LOC100790506 – PABS domain-containing protein in Glycine max

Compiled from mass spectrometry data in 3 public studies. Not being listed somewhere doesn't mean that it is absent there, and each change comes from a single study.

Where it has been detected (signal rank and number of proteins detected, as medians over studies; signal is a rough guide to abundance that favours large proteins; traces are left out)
* root  #580 of 5500 (1 study)
* seed  #1200 of 3500 (1 study)
* alternative protein food  #1500 of 4300 (1 study)